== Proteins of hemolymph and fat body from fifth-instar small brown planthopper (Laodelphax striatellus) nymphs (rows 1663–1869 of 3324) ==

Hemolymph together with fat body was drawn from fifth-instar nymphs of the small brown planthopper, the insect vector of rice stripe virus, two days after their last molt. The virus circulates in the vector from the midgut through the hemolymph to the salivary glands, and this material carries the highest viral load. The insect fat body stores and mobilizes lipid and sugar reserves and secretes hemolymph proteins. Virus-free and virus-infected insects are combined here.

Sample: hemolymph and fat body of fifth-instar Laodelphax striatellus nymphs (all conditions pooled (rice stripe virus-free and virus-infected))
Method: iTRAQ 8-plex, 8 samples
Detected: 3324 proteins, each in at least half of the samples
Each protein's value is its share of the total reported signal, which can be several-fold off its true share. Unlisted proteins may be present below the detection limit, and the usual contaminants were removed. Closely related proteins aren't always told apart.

1663. Cluster-7591.12398 XP_022196824.1 hypoxia up-regulated protein 1 from Nilaparvata lugens [120 ppm]
1664. Cluster-7591.14872 XP_022192270.1 UPF0389 protein CG9231-like from Nilaparvata lugens [120 ppm]
1665. Cluster-7591.18192 XP_022188410.1 phosphomannomutase from Nilaparvata lugens [120 ppm]
1666. Cluster-7591.3910 XP_022190761.1 loricrin-like from Nilaparvata lugens [120 ppm]
1667. Cluster-12210.0 OWF36970.1 40S ribosomal protein S0 from Mizuhopecten yessoensis [120 ppm]
1668. Cluster-7591.12385 XP_021921328.1 protein hu-li tai shao isoform X7 from Zootermopsis nevadensis [120 ppm]
1669. Cluster-7591.13470 XP_022187322.1 excitatory amino acid transporter 3-like from Nilaparvata lugens [120 ppm]
1670. Cluster-7591.3035 XP_022206978.1 protein HGH1 homolog from Nilaparvata lugens [120 ppm]
1671. Cluster-7591.19058 XP_023705416.1 E3 ubiquitin-protein ligase synoviolin isoform X2 from Cryptotermes secundus [120 ppm]
1672. Cluster-11574.1 XP_011568203.1 PREDICTED: isocitrate dehydrogenase from Plutella xylostella [120 ppm]
1673. Cluster-7591.19758 XP_022205170.1 pre-mRNA-splicing factor CWC22 homolog, partial from Nilaparvata lugens [120 ppm]
1674. Cluster-7591.1153 XP_022204255.1 mitochondrial import inner membrane translocase subunit TIM8-like from Nilaparvata lugens [120 ppm]
1675. Cluster-7591.10807 XP_022202208.1 60S ribosomal protein L37 from Nilaparvata lugens [120 ppm]
1676. Cluster-7591.14256 XP_022189645.1 pyridoxal kinase from Nilaparvata lugens [120 ppm]
1677. Cluster-7591.14250 XP_022190940.1 conserved oligomeric Golgi complex subunit 3 from Nilaparvata lugens [120 ppm]
1678. Cluster-7591.9121 XP_022189426.1 Krueppel homolog 2 from Nilaparvata lugens [120 ppm]
1679. Cluster-7591.13515 XP_022207736.1 LOW QUALITY PROTEIN: WD repeat and FYVE domain-containing protein 2-like from Nilaparvata lugens [120 ppm]
1680. Cluster-7591.6843 XP_022206787.1 serine palmitoyltransferase 1 from Nilaparvata lugens [120 ppm]
1681. Cluster-3376.0 AQT27251.1 putative phosphoserine transaminase, partial from Nilaparvata lugens [120 ppm]
1682. Cluster-7591.11046 XP_021938084.1 kinase D-interacting substrate of 220 kDa isoform X2 from Zootermopsis nevadensis [120 ppm]
1683. Cluster-7591.2163 XP_022188575.1 regulatory-associated protein of mTOR-like from Nilaparvata lugens [120 ppm]
1684. Cluster-7591.16238 XP_022198370.1 rab GTPase-binding effector protein 1 from Nilaparvata lugens [120 ppm]
1685. Cluster-7591.8978 XP_022189881.1 caprin-1-like from Nilaparvata lugens [120 ppm]
1686. Cluster-7719.0 XP_017462792.1 PREDICTED: LOW QUALITY PROTEIN: DIS3-like exonuclease 2, partial from Rhagoletis zephyria [120 ppm]
1687. Cluster-7229.0 KJE93841.1 5-methyltetrahydropteroyltriglutamate-homocysteine methyltransferase, variant from Capsaspora owczarzaki [120 ppm]
1688. Cluster-7591.20254 PNF35993.1 Protein MEMO1 from Cryptotermes secundus [120 ppm]
1689. Cluster-11084.1 XP_004349023.1 eukaryotic translation initiation factor 3 subunit E from Capsaspora owczarzaki [120 ppm]
1690. Cluster-7591.9808 XP_022192092.1 NADH-ubiquinone oxidoreductase subunit 8 from Nilaparvata lugens [120 ppm]
1691. Cluster-7591.22572 XP_022193436.1 serine..threonine-protein kinase 10 from Nilaparvata lugens [120 ppm]
1692. Cluster-7591.7182 XP_022187993.1 probable 28S ribosomal protein S6, mitochondrial from Nilaparvata lugens [120 ppm]
1693. Cluster-7591.22050 XP_022192436.1 17-beta-hydroxysteroid dehydrogenase 13-like from Nilaparvata lugens [120 ppm]
1694. Cluster-7591.9697 XP_022195214.1 leupaxin isoform X1 from Nilaparvata lugens [120 ppm]
1695. Cluster-1184.0 KOB67862.1 Vigilin from Operophtera brumata [120 ppm]
1696. Cluster-7591.9279 XP_022188783.1 synaptic vesicle glycoprotein 2B-like isoform X2 from Nilaparvata lugens [120 ppm]
1697. Cluster-7591.9821 XP_022196859.1 dehydrogenase..reductase SDR family member 7 isoform X2 from Nilaparvata lugens [120 ppm]
1698. Cluster-7591.6450 XP_022192018.1 uncharacterized protein LOC111050080 from Nilaparvata lugens [120 ppm]
1699. Cluster-1041.0 OWF37021.1 40S ribosomal protein S22 from Mizuhopecten yessoensis [120 ppm]
1700. Cluster-7591.4394 XP_022207504.1 LOW QUALITY PROTEIN: protein lap4-like from Nilaparvata lugens [120 ppm]
1701. Cluster-7591.15328 XP_022193330.1 glutamine--fructose-6-phosphate aminotransferase [isomerizing] 2-like isoform X1 from Nilaparvata lugens [120 ppm]
1702. Cluster-4150.0 XP_022192747.1 YTH domain-containing family protein 3 from Nilaparvata lugens [120 ppm]
1703. Cluster-7591.13136 AMZ00347.1 Ras superfamily small GTPase Rab8 from Nilaparvata lugens [110 ppm]
1704. Cluster-7591.3671 XP_022194104.1 protein NDUFAF4 homolog from Nilaparvata lugens [110 ppm]
1705. Cluster-7591.9638 XP_014276893.1 1,5-anhydro-D-fructose reductase from Halyomorpha halys [110 ppm]
1706. Cluster-7832.0 KNC80432.1 hypothetical protein SARC_07203 from Sphaeroforma arctica [110 ppm]
1707. Cluster-7591.15379 XP_022197734.1 regulator of microtubule dynamics protein 2-like from Nilaparvata lugens [110 ppm]
1708. Cluster-7591.20353 XP_022198062.1 developmentally-regulated GTP-binding protein 2 from Nilaparvata lugens [110 ppm]
1709. Cluster-7591.17346 XP_022186817.1 dehydrogenase..reductase SDR family protein 7-like from Nilaparvata lugens [110 ppm]
1710. Cluster-7591.7783 XP_015794685.1 PREDICTED: eukaryotic translation initiation factor 5A-1-like from Tetranychus urticae [110 ppm]
1711. Cluster-7591.14767 XP_022190180.1 proline dehydrogenase 1, mitochondrial-like from Nilaparvata lugens [110 ppm]
1712. Cluster-7591.9960 XP_014236730.1 protein phosphatase PP2A 55 kDa regulatory subunit isoform X5 from Trichogramma pretiosum [110 ppm]
1713. Cluster-7591.12942 CAH65684.1 trypsin-like protein precursor from Nilaparvata lugens [110 ppm]
1714. Cluster-7591.7799 XP_022202773.1 muscle-specific protein 20 from Nilaparvata lugens [110 ppm]
1715. Cluster-7591.22496 XP_022203845.1 cingulin-like from Nilaparvata lugens [110 ppm]
1716. Cluster-7591.10381 XP_022203403.1 methylosome protein 50-like isoform X2 from Nilaparvata lugens [110 ppm]
1717. Cluster-7591.22248 XP_022194041.1 ribosome biogenesis protein BMS1 homolog from Nilaparvata lugens [110 ppm]
1718. Cluster-8929.0 XP_022192486.1 uncharacterized protein LOC111050462 isoform X4 from Nilaparvata lugens [110 ppm]
1719. Cluster-7591.6191 AFA41503.1 stau from Laodelphax striatellus [110 ppm]
1720. TIM11 sp_P81449_ATPJ_YEAST ATP synthase subunit e, mitochondrial from Saccharomyces cerevisiae [110 ppm]
1721. Cluster-7591.18409 XP_022187965.1 dolichyl-diphosphooligosaccharide--protein glycosyltransferase subunit DAD1 from Nilaparvata lugens [110 ppm]
1722. Cluster-7591.7276 XP_022188251.1 uncharacterized protein LOC111046910 isoform X1 from Nilaparvata lugens [110 ppm]
1723. Cluster-1562.0 OWF37021.1 40S ribosomal protein S22 from Mizuhopecten yessoensis [110 ppm]
1724. Cluster-7591.10551 XP_022187889.1 39S ribosomal protein L52, mitochondrial from Nilaparvata lugens [110 ppm]
1725. Cluster-7591.16936 XP_018895575.1 PREDICTED: replication factor C subunit 3 from Bemisia tabaci [110 ppm]
1726. Cluster-7591.19047 XP_022205946.1 ras-related protein Rap-2c from Nilaparvata lugens [110 ppm]
1727. Cluster-7591.22384 XP_022196065.1 DNA-dependent protein kinase catalytic subunit-like from Nilaparvata lugens [110 ppm]
1728. Cluster-7591.21083 XP_022188979.1 probable N-acetyltransferase CML3 from Nilaparvata lugens [110 ppm]
1729. Cluster-5483.1 XP_022192929.1 peptide deformylase, mitochondrial-like from Nilaparvata lugens [110 ppm]
1730. Cluster-8359.0 XP_009861314.1 PREDICTED: T-complex protein 1 subunit theta-like from Ciona intestinalis [110 ppm]
1731. Cluster-7591.13415 XP_022206994.1 heterogeneous nuclear ribonucleoprotein A1, A2..B1 homolog from Nilaparvata lugens [110 ppm]
1732. Cluster-7591.12010 XP_022200861.1 ATPase family AAA domain-containing protein 1-like from Nilaparvata lugens [110 ppm]
1733. Cluster-8779.0 XP_022186131.1 ATPase family AAA domain-containing protein 2-like isoform X1 from Nilaparvata lugens [110 ppm]
1734. Cluster-7591.17975 XP_022184408.1 uncharacterized protein LOC111043694 from Nilaparvata lugens [110 ppm]
1735. Cluster-3829.0 XP_017017273.1 PREDICTED: S-methyl-5'-thioadenosine phosphorylase-like from Drosophila kikkawai [110 ppm]
1736. Cluster-7591.16373 PNF19730.1 Ribosome biogenesis protein WDR12-like protein from Cryptotermes secundus [110 ppm]
1737. Cluster-7591.23067 XP_022191841.1 protein lethal..2.. giant larvae from Nilaparvata lugens [110 ppm]
1738. Cluster-10297.1 XP_013776320.1 T-complex protein 1 subunit delta-like from Limulus polyphemus [110 ppm]
1739. Cluster-7591.14981 XP_022196626.1 uncharacterized protein LOC111053979 from Nilaparvata lugens [110 ppm]
1740. Cluster-7591.15632 XP_022187825.1 MFS-type transporter SLC18B1-like from Nilaparvata lugens [110 ppm]
1741. Cluster-7591.12967 XP_022199065.1 uncharacterized protein LOC111056053 from Nilaparvata lugens [110 ppm]
1742. Cluster-7591.14999 AHY03265.1 vitellogenin receptor, partial from Laodelphax striatellus [110 ppm]
1743. Cluster-7591.19183 XP_014290377.1 CTL-like protein 2 isoform X3 from Halyomorpha halys [110 ppm]
1744. Cluster-7591.5539 XP_022188373.1 39S ribosomal protein L51, mitochondrial from Nilaparvata lugens [110 ppm]
1745. Cluster-7591.13053 XP_022204977.1 armadillo segment polarity protein isoform X2 from Nilaparvata lugens [110 ppm]
1746. Cluster-7591.20242 XP_022190831.1 protein RRP5 homolog from Nilaparvata lugens [110 ppm]
1747. Cluster-7591.14150 XP_022185508.1 enoyl-[acyl-carrier-protein] reductase, mitochondrial-like from Nilaparvata lugens [110 ppm]
1748. Cluster-10667.0 AIN44099.1 ATP-binding cassette sub-family B member 10 from Laodelphax striatellus [110 ppm]
1749. Cluster-6295.0 XP_021341993.1 nascent polypeptide-associated complex subunit alpha-like from Mizuhopecten yessoensis [110 ppm]
1750. Cluster-2574.0 XP_021002488.1 40S ribosomal protein S6-like from Parasteatoda tepidariorum [110 ppm]
1751. Cluster-7591.11319 XP_022193349.1 gelsolin-like isoform X1 from Nilaparvata lugens [110 ppm]
1752. Cluster-7591.10034 XP_022206985.1 uncharacterized protein LOC111063609, partial from Nilaparvata lugens [110 ppm]
1753. Cluster-7591.22884 XP_022194377.1 protein PFC0760c from Nilaparvata lugens [110 ppm]
1754. Cluster-7591.14873 AGN52793.1 cytochrome P450 from Laodelphax striatellus [110 ppm]
1755. Cluster-7591.4002 XP_022186748.1 phagocyte signaling-impaired protein-like from Nilaparvata lugens [110 ppm]
1756. Cluster-7591.10004 KDR10922.1 Protein TSSC1 from Zootermopsis nevadensis [110 ppm]
1757. Cluster-7591.5354 XP_022204983.1 protein yellow-like from Nilaparvata lugens [110 ppm]
1758. Cluster-7591.14310 XP_022203730.1 27 kDa glycoprotein-like from Nilaparvata lugens [110 ppm]
1759. Cluster-7591.12610 XP_022189801.1 putative glycerol kinase 5 from Nilaparvata lugens [110 ppm]
1760. Cluster-1241.0 XP_022190624.1 eukaryotic translation initiation factor 2 subunit alpha-like from Nilaparvata lugens [110 ppm]
1761. Cluster-7591.3354 XP_022199933.1 exocyst complex component 5 from Nilaparvata lugens [110 ppm]
1762. Cluster-7591.12840 XP_022187545.1 superoxide dismutase from Nilaparvata lugens [110 ppm]
1763. Cluster-7591.17271 XP_022203048.1 vam6..Vps39-like protein from Nilaparvata lugens [110 ppm]
1764. Cluster-7591.1795 AVD96937.1 putative APN-1 from Nilaparvata lugens [110 ppm]
1765. Cluster-7591.13520 XP_022187828.1 cdc42 homolog from Nilaparvata lugens [110 ppm]
1766. Cluster-7591.17932 XP_022190153.1 5'-3' exoribonuclease 2 homolog from Nilaparvata lugens [110 ppm]
1767. Cluster-7591.5946 XP_022203912.1 putative peptidyl-tRNA hydrolase PTRHD1 from Nilaparvata lugens [110 ppm]
1768. Cluster-7591.14611 XP_022192731.1 ribonuclease Oy from Nilaparvata lugens [110 ppm]
1769. Cluster-7591.20662 XP_015586769.1 PREDICTED: probable ATP-dependent RNA helicase DDX27 from Cephus cinctus [110 ppm]
1770. Cluster-7591.3957 XP_022195643.1 39S ribosomal protein L53, mitochondrial-like isoform X1 from Nilaparvata lugens [110 ppm]
1771. Cluster-10753.0 PIK44740.1 hypothetical protein BSL78_18412 from Apostichopus japonicus [110 ppm]
1772. Cluster-12504.0 EGD83477.1 ribosomal protein L35a from Salpingoeca rosetta [110 ppm]
1773. Cluster-7591.16087 XP_022206411.1 translation initiation factor eIF-2B subunit gamma from Nilaparvata lugens [110 ppm]
1774. Cluster-2135.0 XP_022199715.1 pre-rRNA-processing protein TSR1 homolog from Nilaparvata lugens [110 ppm]
1775. Cluster-3670.0 AQT27239.1 putative anthranilate phosphoribosyltransferase, partial from Nilaparvata lugens [110 ppm]
1776. Cluster-7591.14483 XP_022200424.1 fatty acyl-CoA reductase wat-like from Nilaparvata lugens [110 ppm]
1777. Cluster-7591.11006 XP_016657843.1 PREDICTED: 39S ribosomal protein L42, mitochondrial from Acyrthosiphon pisum [110 ppm]
1778. Cluster-7591.22030 XP_022199835.1 zinc finger FYVE domain-containing protein 16-like from Nilaparvata lugens [110 ppm]
1779. Cluster-12131.0 XP_011307634.1 PREDICTED: UV excision repair protein RAD23 homolog B isoform X2 from Fopius arisanus [110 ppm]
1780. Cluster-8570.0 XP_017775818.1 PREDICTED: U6 snRNA-associated Sm-like protein LSm4 from Nicrophorus vespilloides [110 ppm]
1781. Cluster-7957.0 AEE63144.1 unknown from Dendroctonus ponderosae [110 ppm]
1782. Cluster-7591.12630 XP_022189002.1 sorting nexin lst-4-like from Nilaparvata lugens [110 ppm]
1783. Cluster-3705.0 PRD38204.1 Peroxiredoxin-2E-1 from Nephila clavipes [110 ppm]
1784. Cluster-7591.2275 XP_022204725.1 arf-GAP with coiled-coil, ANK repeat and PH domain-containing protein 3-like, partial from Nilaparvata lugens [110 ppm]
1785. Cluster-8650.1 XP_022188200.1 G protein-coupled receptor kinase 1 from Nilaparvata lugens [110 ppm]
1786. Cluster-7591.11861 XP_022199786.1 cyclin-dependent kinase 10 from Nilaparvata lugens [110 ppm]
1787. Cluster-7591.3750 XP_022197137.1 peptidyl-tRNA hydrolase 2, mitochondrial-like from Nilaparvata lugens [110 ppm]
1788. Cluster-7591.18357 KZS08665.1 E3 ubiquitin-protein ligase Nedd-4 from Daphnia magna [110 ppm]
1789. Cluster-7591.20125 XP_022200941.1 exocyst complex component 2 isoform X2 from Nilaparvata lugens [110 ppm]
1790. Cluster-7591.12154 XP_022191616.1 3-hydroxyacyl-CoA dehydrogenase type-2 from Nilaparvata lugens [110 ppm]
1791. Cluster-7591.3687 XP_022199736.1 U3 small nucleolar RNA-associated protein 18 homolog from Nilaparvata lugens [110 ppm]
1792. Cluster-3091.0 KNC52324.1 hypothetical protein AMSG_01156 from Thecamonas trahens [110 ppm]
1793. Cluster-2087.0 XP_017884023.1 PREDICTED: iron-sulfur cluster assembly scaffold protein IscU from Ceratina calcarata [110 ppm]
1794. Cluster-6392.1 EKC39191.1 Thioredoxin-like protein 1 from Crassostrea gigas [110 ppm]
1795. Cluster-7591.1337 XP_022186891.1 uncharacterized protein LOC111045747 from Nilaparvata lugens [100 ppm]
1796. Cluster-7591.14538 XP_022189203.1 phosphatidylinositol 3-kinase regulatory subunit alpha isoform X2 from Nilaparvata lugens [100 ppm]
1797. Cluster-7591.11533 XP_024216929.1 phosphatidylinositol 4-kinase alpha isoform X7 from Halyomorpha halys [100 ppm]
1798. Cluster-7591.14836 XP_023714161.1 DNA topoisomerase 3-beta-1 from Cryptotermes secundus [100 ppm]
1799. Cluster-7591.11489 XP_012223941.1 PREDICTED: LOW QUALITY PROTEIN: uncharacterized protein LOC105673125 from Linepithema humile [100 ppm]
1800. Cluster-7591.14756 XP_022193313.1 putative deoxyribonuclease TATDN1 from Nilaparvata lugens [100 ppm]
1801. Cluster-7591.10523 XP_022197054.1 peroxisomal targeting signal 1 receptor from Nilaparvata lugens [100 ppm]
1802. Cluster-7591.22498 XP_022201486.1 histidine--tRNA ligase, cytoplasmic from Nilaparvata lugens [100 ppm]
1803. Cluster-7591.13669 XP_022198592.1 aquaporin from Nilaparvata lugens [100 ppm]
1804. Cluster-11043.0 EDV20499.1 hypothetical protein TRIADDRAFT_31849 from Trichoplax adhaerens [100 ppm]
1805. Cluster-7591.14759 XP_022189350.1 uncharacterized protein LOC111047807 from Nilaparvata lugens [100 ppm]
1806. Cluster-11610.0 KRT79858.1 hypothetical protein AMK59_7188 from Oryctes borbonicus [100 ppm]
1807. Cluster-7591.992 XP_022198428.1 nucleolar protein 10-like from Nilaparvata lugens [100 ppm]
1808. Cluster-7591.5862 XP_022184471.1 conserved oligomeric Golgi complex subunit 2 from Nilaparvata lugens [100 ppm]
1809. Cluster-7591.11776 XP_021915371.1 glia maturation factor beta from Zootermopsis nevadensis [100 ppm]
1810. Cluster-7591.13157 PNF37544.1 Proliferation-associated protein 2G4 from Cryptotermes secundus [100 ppm]
1811. Cluster-11720.0 XP_020907937.1 late histone H2B.L4-like from Exaiptasia pallida [100 ppm]
1812. Cluster-7591.1258 XP_022192158.1 pleiotropic regulator 1 from Nilaparvata lugens [100 ppm]
1813. Cluster-7591.11999 XP_022190751.1 collagen alpha-2..IV.. chain-like isoform X1 from Nilaparvata lugens [100 ppm]
1814. Cluster-7591.9963 XP_022189403.1 ubiquitin-fold modifier-conjugating enzyme 1 from Nilaparvata lugens [100 ppm]
1815. Cluster-7591.17150 XP_022184063.1 ATP-dependent RNA helicase dbp2-like from Nilaparvata lugens [100 ppm]
1816. Cluster-7591.16007 XP_022187673.1 neuroglobin-1-like from Nilaparvata lugens [100 ppm]
1817. Cluster-7591.17250 XP_022187373.1 testis-specific serine..threonine-protein kinase 4-like isoform X1 from Nilaparvata lugens [100 ppm]
1818. Cluster-6587.0 BAM39541.1 glutamyl-tRNA synthetase from Theileria orientalis [100 ppm]
1819. Cluster-7591.7458 XP_022194223.1 uncharacterized protein LOC111051938 isoform X3 from Nilaparvata lugens [100 ppm]
1820. Cluster-7591.16400 XP_022193892.1 uncharacterized protein LOC111051654 from Nilaparvata lugens [100 ppm]
1821. Cluster-5702.0 XP_019614975.1 PREDICTED: protein disulfide-isomerase-like isoform X2 from Branchiostoma belcheri [100 ppm]
1822. Cluster-7591.8002 XP_022192454.1 EH domain-containing protein 1 isoform X1 from Nilaparvata lugens [100 ppm]
1823. Cluster-7591.13456 XP_022206875.1 poly..U..-specific endoribonuclease homolog from Nilaparvata lugens [100 ppm]
1824. Cluster-7591.19823 XP_022184897.1 THO complex subunit 4 from Nilaparvata lugens [100 ppm]
1825. Cluster-7591.16635 XP_022187469.1 probable helicase with zinc finger domain from Nilaparvata lugens [100 ppm]
1826. Cluster-7591.17423 XP_022195981.1 dnaJ protein homolog 1 from Nilaparvata lugens [100 ppm]
1827. Cluster-7591.21307 XP_011434242.1 PREDICTED: splicing factor 3B subunit 1 isoform X1 from Crassostrea gigas [100 ppm]
1828. Cluster-7591.19360 XP_022183950.1 ras-related GTP-binding protein C from Nilaparvata lugens [100 ppm]
1829. Cluster-7591.21691 XP_022202417.1 actin-related protein 10-like from Nilaparvata lugens [100 ppm]
1830. Cluster-7591.18227 XP_022194016.1 titin homolog from Nilaparvata lugens [100 ppm]
1831. Cluster-6499.0 XP_022190626.1 uncharacterized protein LOC111048947 from Nilaparvata lugens [100 ppm]
1832. Cluster-7591.13261 AFL03409.1 soluble trehalase from Laodelphax striatellus [100 ppm]
1833. Cluster-7591.14575 XP_022198424.1 protein FAM210A-like isoform X1 from Nilaparvata lugens [100 ppm]
1834. Cluster-5826.0 XP_022108503.1 ATP-binding cassette sub-family E member 1-like from Acanthaster planci [100 ppm]
1835. Cluster-7591.17475 XP_022201321.1 probable phenylalanine--tRNA ligase, mitochondrial isoform X2 from Nilaparvata lugens [100 ppm]
1836. Cluster-7591.16603 XP_018914332.1 PREDICTED: brefeldin A-inhibited guanine nucleotide-exchange protein 1 isoform X2 from Bemisia tabaci [100 ppm]
1837. Cluster-7591.12337 XP_022198832.1 microtubule-associated protein RP..EB family member 3 isoform X2 from Nilaparvata lugens [100 ppm]
1838. Cluster-10524.1 PRP86942.1 amino acid transporter from Planoprotostelium fungivorum [100 ppm]
1839. Cluster-4423.0 AOR07042.1 ras-related protein Rab-11-like protein from Saccoglossus kowalevskii [100 ppm]
1840. Cluster-7591.3390 XP_022189488.1 protein farnesyltransferase..geranylgeranyltransferase type-1 subunit alpha-like from Nilaparvata lugens [100 ppm]
1841. Cluster-7591.23812 KDR23898.1 Pre-mRNA-processing factor 17 from Zootermopsis nevadensis [100 ppm]
1842. Cluster-7591.16792 XP_022198641.1 lachesin isoform X2 from Nilaparvata lugens [100 ppm]
1843. Cluster-7591.11293 XP_022184292.1 glycerol kinase from Nilaparvata lugens [100 ppm]
1844. Cluster-7591.4847 XP_022196552.1 stromal cell-derived factor 2 from Nilaparvata lugens [100 ppm]
1845. Cluster-7591.8562 XP_022201398.1 uncharacterized protein LOC111058203 from Nilaparvata lugens [100 ppm]
1846. Cluster-7591.19044 XP_022196364.1 mRNA turnover protein 4 homolog from Nilaparvata lugens [100 ppm]
1847. Cluster-7591.19768 XP_022184839.1 retinoblastoma-like protein 1 from Nilaparvata lugens [100 ppm]
1848. Cluster-7591.23444 XP_022207644.1 protein dopey-1 from Nilaparvata lugens [100 ppm]
1849. Cluster-10399.0 CEM14027.1 unnamed protein product from Vitrella brassicaformis [100 ppm]
1850. Cluster-7837.0 XP_004997533.1 cofilin from Salpingoeca rosetta [100 ppm]
1851. Cluster-7591.11275 XP_022200417.1 uncharacterized protein LOC111057300 from Nilaparvata lugens [100 ppm]
1852. Cluster-4664.0 XP_013195010.1 PREDICTED: succinyl-CoA ligase from Amyelois transitella [100 ppm]
1853. Cluster-6302.0 XP_013417311.1 proteasome subunit beta type-1-B-like from Lingula anatina [100 ppm]
1854. Cluster-7591.21435 XP_022207505.1 uncharacterized protein LOC111064131 from Nilaparvata lugens [100 ppm]
1855. Cluster-5712.0 XP_004349466.1 receptor accessory protein 5 from Capsaspora owczarzaki [100 ppm]
1856. Cluster-10452.0 XP_019618298.1 PREDICTED: uncharacterized protein LOC109465456 from Branchiostoma belcheri [100 ppm]
1857. Cluster-7591.4917 XP_022184144.1 alpha-tocopherol transfer protein-like from Nilaparvata lugens [99 ppm]
1858. Cluster-7591.5863 XP_022198380.1 nucleosome-remodeling factor subunit NURF301 from Nilaparvata lugens [99 ppm]
1859. Cluster-2022.1 AQT27240.1 putative homoserine O-acetyltransferase, partial from Nilaparvata lugens [99 ppm]
1860. Cluster-7591.8472 XP_022194357.1 39S ribosomal protein L32, mitochondrial from Nilaparvata lugens [99 ppm]
1861. meu10 sp_O74411_MEU10_SCHPO Meiotic expression up-regulated protein 10 from Schizosaccharomyces pombe [99 ppm]
1862. Cluster-7591.22374 XP_022183988.1 m7GpppX diphosphatase-like isoform X1 from Nilaparvata lugens [99 ppm]
1863. Cluster-7591.5 XP_022199329.1 transcription factor GATA-4-like isoform X1 from Nilaparvata lugens [99 ppm]
1864. Cluster-4115.0 XP_023220344.1 probable small nuclear ribonucleoprotein G from Centruroides sculpturatus [99 ppm]
1865. Cluster-8267.0 GAU98237.1 hypothetical protein RvY_09412 from Ramazzottius varieornatus [99 ppm]
1866. Cluster-7591.23104 XP_022185772.1 LOW QUALITY PROTEIN: trafficking protein particle complex subunit 8 from Nilaparvata lugens [98 ppm]
1867. Cluster-7591.21777 XP_022199420.1 protein gone early, partial from Nilaparvata lugens [98 ppm]
1868. Cluster-7591.8820 XP_022184916.1 importin-4-like from Nilaparvata lugens [98 ppm]
1869. Cluster-7591.11158 XP_022194429.1 mitogen-activated protein kinase 14B-like isoform X1 from Nilaparvata lugens [98 ppm]